Title: XPA (DNA repair protein complementing XP-A cells) in Homo sapiens [P23025]

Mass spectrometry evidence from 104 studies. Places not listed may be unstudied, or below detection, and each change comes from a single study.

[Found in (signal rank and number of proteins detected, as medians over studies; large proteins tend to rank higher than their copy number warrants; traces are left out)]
• iPSC-derived midbrain progenitor cells: rank 910 of 6700 (1 study)
• neurons: rank 1800 of 5800 (1 study)
• double-positive cells: rank 1900 of 5800 (1 study)
• BEAS-2B cells: rank 1600 of 2600 (1 study)
• Ramos cells: rank 2700 of 6800 (1 study)
• SK-MEL-239 cells: rank 2200 of 4700 (1 study)
• neural progenitor cells: rank 2700 of 5700 (1 study)
• HMC3 cells: rank 3200 of 8200 (1 study)
• tonsil: rank 2900 of 5000 (1 study)
• keratinocytes: rank 2700 of 4300 (1 study)
• iPSC-derived cardiomyocytes: rank 4500 of 11000 (1 study)
• KBM-7 cells: rank 3800 of 7500 (1 study)
• memory T cells: rank 3200 of 5500 (1 study)
• T-REx-293 cells: rank 4100 of 8900 (1 study)
• H460 cells: rank 3600 of 6500 (1 study)
• SW620 cells: rank 3600 of 6800 (2 studies, 3400 to 3900)
• HEK293T cells: rank 3500 of 6200 (4 studies, 2100 to 6300)
• naive T cells: rank 3300 of 5400 (1 study)
• mobilized peripheral blood CD34+ cells: rank 4100 of 8300 (1 study)
• HMy2.C1R cells: rank 3900 of 7700 (1 study)
• U2OS cells: rank 3800 of 6700 (2 studies, 2800 to 4800)
• PANC-1 cells: rank 4200 of 7800 (1 study)
• HEK293T cells (Homo sapiens with Severe acute respiratory syndrome coronavirus 2): rank 3500 of 5200 (1 study)
• T47D cells: rank 3300 of 4800 (1 study)
• PSN1 cells: rank 4600 of 8900 (1 study)
• A549 cells: rank 4600 of 8600 (2 studies, 3000 to 6200)
• Jurkat cells: rank 4200 of 7300 (4 studies, 3400 to 6100)
• CD8+ CAR-T cells: rank 4000 of 6400 (1 study)
• K562 cells: rank 4400 of 7700 (4 studies, 4300 to 5500)
• peripheral blood AML blasts: rank 3800 of 5500 (1 study)
• mammary xenograft tumor (Homo sapiens with Mus musculus): rank 4600 of 8100 (1 study)
• MIA PaCa-2 cells: rank 4700 of 8600 (1 study)
• HEK293 Flp-In cells: rank 4800 of 8400 (1 study)
• NCI-H292 cells: rank 4000 of 6000 (1 study)
• HEK293 cells: rank 4800 of 8200 (7 studies, 1900 to 6500)
• MOLT-4 cells: rank 4100 of 6100 (1 study)
• HAP1 cells: rank 4900 of 8300 (2 studies, 4600 to 5200)
• HepG2 cells: rank 4800 of 7700 (3 studies, 2300 to 5200)
• NALM-6 cells: rank 4900 of 8100 (1 study)
• HT-29 cells: rank 4600 of 6800 (1 study)
• A375 cells: rank 5300 of 9000 (1 study)
• HT-1080 cells: rank 5200 of 8900 (1 study)
• KM12 cells: rank 4600 of 6700 (1 study)
• SH-SY5Y cells: rank 5600 of 9400 (3 studies, 4000 to 6000)
• leukemic stem/progenitor cells: rank 5200 of 7800 (1 study)
• BT-474 cells: rank 5000 of 7300 (2 studies, 3200 to 6800)
• HCT116 cells: rank 5700 of 9000 (3 studies, 4500 to 6500)
• melanoma cells: rank 5200 of 7400 (1 study)
• SNU-C5 cells: rank 5400 of 8000 (1 study)
• SNU-C5 cells (Homo sapiens with Escherichia coli): rank 5800 of 9100 (1 study)
• iPSC-derived neural cells: rank 5600 of 8300 (1 study)
• KYSE-270 cells: rank 5600 of 8300 (1 study)
• Huh7 cells: rank 6000 of 9500 (2 studies, 5300 to 6800)
• MDA-MB-231 cells: rank 6000 of 9300 (3 studies, 3600 to 6300)
• HaCaT cells: rank 5700 of 8400 (1 study)
• MDA-MB-468 cells: rank 6600 of 11000 (1 study)
• SW1463 cells: rank 5900 of 8600 (1 study)
• iPSC-derived macrophages: rank 6400 of 9100 (1 study)
• LS180 cells: rank 7100 of 11000 (1 study)
• Merkel cell carcinoma xenograft tumor (Homo sapiens with Mus musculus): rank 7200 of 11000 (1 study)

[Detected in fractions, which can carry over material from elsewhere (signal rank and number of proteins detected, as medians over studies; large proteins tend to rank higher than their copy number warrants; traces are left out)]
• iPSC-derived motor neurons, synaptosomes: rank 480 of 3300 (1 study)

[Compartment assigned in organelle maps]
• nucleus: NCI-H1568 cells, NCI-H1975 cells, NCI-H2009 cells, HEK293 cells
• cytosol, including cytoskeleton (UniProt gives nucleus): HCC827 cells, NCI-H322 cells

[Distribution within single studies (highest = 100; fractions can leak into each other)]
• bone cancer cell lines 100, stomach cancer cell lines 74, haematopoietic and lymphoid cancer cell lines 63, prostate cancer cell lines 62, down to central nervous system cancer cell lines 27
• CAL-51 cells 100, MDA-MB-157 cells 92, MCF7 cells 71, SUM149PT cells 64, down to HCC1419 cells 51
• HCC1937 cells 100, MDA-MB-468 cells 54, MDA-MB-231 cells 52, BT-549 cells 44, down to MDA-MB-453 cells 35
• SNU-387 cells 100, HuH-1 cells 60, HLE cells 58, HepG2 cells 45, down to Hep3B cells 16
• SNU-387 cells 100, HuH-1 cells 61, HLE cells 59, HepG2 cells 46, down to Hep3B cells 16
• fractions of neural stem cells: nucleus 100, whole 55, cytosol 48

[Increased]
• gemcitabine (20 nM, 24 h) vs untreated [human A375 melanoma cells]: 1.7× (n=3)
• TGS1 knockdown vs control shRNA [human acute myeloid leukaemia cells]: 1.5× (n=3)
• embryoid body differentiation vs undifferentiated stem cells [embryoid bodies differentiated from human H9 embryonic stem cells vs human H9 embryonic stem cells]: 1.7× (n=3)
• embryoid body differentiation vs undifferentiated stem cells [embryoid bodies differentiated from human HS980 embryonic stem cells vs human HS980 embryonic stem cells]: 2.3× (n=3)
• day 1 vs day 0 of neuronal differentiation [H9 human embryonic stem cells differentiating into induced neurons by NGN2 induction]: 1.5× (n=2)
• day 2 vs day 0 of neuronal differentiation [H9 human embryonic stem cells differentiating into induced neurons by NGN2 induction]: 3× (n=2)
• day 4 vs day 0 of neuronal differentiation [H9 human embryonic stem cells differentiating into induced neurons by NGN2 induction]: 4.2× (n=2)
• day 6 vs day 0 of neuronal differentiation [H9 human embryonic stem cells differentiating into induced neurons by NGN2 induction]: 4.2× (n=2); this study has 3 more such comparisons
• day 7 of neuronal induction vs undifferentiated iPSCs [human iPSC-derived cells carrying doxycycline-inducible NGN2, cultured feeder-free]: 3.3× (n=3)
• day 14 of neuronal induction vs undifferentiated iPSCs [human iPSC-derived cells carrying doxycycline-inducible NGN2, cultured feeder-free]: 3.8× (n=3)
• day 3 of neuronal differentiation vs undifferentiated iPSCs [human KOLF2.1J iPSCs differentiated into neurons in culture]: quantified only in day 3 (n=5)
• tamoxifen-resistant (TAMR) cells with 4-hydroxytamoxifen vs parental cells in normal medium [human MCF7 breast cancer cells]: 1.9× (n=3)
• hydroxychloroquine vs water control [human MIA PaCa-2 pancreatic cancer cells]: quantified only in HCQ (n=3)
• 5 uM brequinar (7 days) vs DMSO [human PaTu-8902 pancreatic cancer cells]: 2× (n=3)

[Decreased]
• EBV infection (2 days) vs uninfected [primary B cells isolated from human peripheral blood and cultured]: 1.4× (n=3)
• EBV infection (4 days) vs uninfected [primary B cells isolated from human peripheral blood and cultured]: 1.5× (n=3)
• EBV infection (7 days) vs uninfected [primary B cells isolated from human peripheral blood and cultured]: 1.6× (n=3)
• EBV infection (14 days) vs uninfected [primary B cells isolated from human peripheral blood and cultured]: 1.8× (n=3)
• auxin-induced UPF1 depletion (24 h) vs DMSO [human HCT116 cells with auxin-inducible degron-tagged UPF1]: 1.6× (n=4)
• chronic heat stress 39 °C for 1 day vs 37 °C, wild type [human HEK293T cells]: 1.6× (n=3)
• chronic heat stress 39 °C for 4 days vs 37 °C, wild type [human HEK293T cells]: 2.3× (n=3)
• chronic heat stress 39 °C for 4 days vs 37 °C, Hsp90α knockout [human HEK293T cells]: 1.9× (n=3)
• DMAC1 knockout vs wild type [human HEK293T cells]: 2× (n=3)
• vaccinia virus 12 h vs 18 h mock [human HFFF-TERT fibroblasts]: 2.3× (n=3)
• vaccinia virus 18 h vs 18 h mock [human HFFF-TERT fibroblasts]: 2.5× (n=3)
• DMAG-17 (3 days) vs untreated [proliferative early-passage human IMR90 lung fibroblasts]: 1.7× (n=3)
• hydrogen peroxide (2 h, lysed 24 h later) vs untreated [proliferative early-passage human IMR90 lung fibroblasts]: 1.9× (n=3)
• 10 nM R1881 vs ethanol vehicle [human LNCaP cells grown in charcoal-stripped serum medium]: 1.5× (n=3)
• palbociclib (7 days) vs DMSO, in serum-containing medium [human MDA-MB-231 breast cancer cells]: 1.3× (n=2)
• 10 µM TCBPA vs DMSO (8 days) [in vitro differentiated human SGBS adipocytes]: 1.9× (n=4)
• 10 µM TCBPS vs DMSO (8 days) [in vitro differentiated human SGBS adipocytes]: 2.5× (n=4)
• differentiated vs undifferentiated, wild type [human SH-SY5Y neuroblastoma cells]: 2.2× (n=3)
• MPP8 knockout vs non-targeting control [human SK-N-BE2 neuroblastoma cells expressing Cas9]: quantified only in NTC control (n=3)
• hypoxia vs normoxia, both at pH 6.4 [human SW1222 colorectal cancer cells]: 2.2× (n=3)
• MVA infection (12 h) vs mock-infected (12 h) [PMA-differentiated human THP-1 macrophages]: 2.4× (n=2)
• MVA infection with cytosine arabinoside (12 h) vs mock-infected (12 h) [PMA-differentiated human THP-1 macrophages]: 1.7× (n=2)
• laminar shear stress vs static [human umbilical vein endothelial cells (HUVEC) cultured under flow or static conditions]: 1.6× (n=4)

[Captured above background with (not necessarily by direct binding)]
• GFP-XPA wild type pull-down vs GFP alone, after UV-C [GFP-Trap pull-downs from doxycycline-induced human cells expressing GFP-tagged proteins]: quantified only in XPA WT UV (n=4)
• IQGAP3 promoter region 1 DNA pull-down vs control pull-down [biotinylated DNA pull-downs from nuclear extracts of human glioblastoma stem cells]: 11× (n=2)
• IQGAP3 promoter region 2 DNA pull-down vs control pull-down [biotinylated DNA pull-downs from nuclear extracts of human glioblastoma stem cells]: 11× (n=2)
• nucleosome pull-down vs empty beads [streptavidin-bead pull-downs from human HEK293T cell lysate]: quantified only in nucleosome (n=3)
• chromatosome (unmodified H1.2) pull-down vs empty beads [streptavidin-bead pull-downs from human HEK293T cell lysate]: quantified only in chromatosome unmodified (n=3)
• EV RNA-tagged pull-down vs control, 1 h co-incubation [RNA-binding protein pull-downs from human Jurkat T cells co-incubated with EVs from RBE cells]: 3.3× (n=3)
• EV RNA-tagged pull-down vs control, 3 h co-incubation [RNA-binding protein pull-downs from human Jurkat T cells co-incubated with EVs from RBE cells]: 13× (n=3)
• EV RNA-tagged pull-down vs control, 5 h co-incubation [RNA-binding protein pull-downs from human Jurkat T cells co-incubated with EVs from RBE cells]: 8.5× (n=3)
• ARNTL pull-down vs IgG, cells in FBS [RIME pull-downs from human LNCaP prostate cancer cells]: quantified only in ARNTL FBS (n=4)

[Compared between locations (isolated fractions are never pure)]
• nucleus vs whole cell input [human neural stem cells]: 1.8× higher (n=4)
• nucleus vs cytosol [human neural stem cells]: 2.1× higher (n=4)
• hSYN1::dTomato+ neurons vs SOX2::EGFP+ progenitors at day 40 [Homo sapiens]: 1.6× higher (n=3)